## BMS1 ribosome biogenesis factor (BMS1), Chlorocebus sabaeus [A0A0D9RFB6]

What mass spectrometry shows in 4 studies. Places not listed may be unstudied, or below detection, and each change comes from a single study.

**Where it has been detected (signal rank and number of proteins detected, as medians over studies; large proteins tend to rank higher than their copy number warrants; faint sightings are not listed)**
- Vero E6 cells; rank 980 of 5100 (2 studies, 650 to 1300)
- Vero E6 cells (Chlorocebus sabaeus with Severe acute respiratory syndrome coronavirus 2); rank 1300 of 4400 (3 studies, 320 to 1800)
- COS-7 cells; rank 1900 of 7900 (1 study)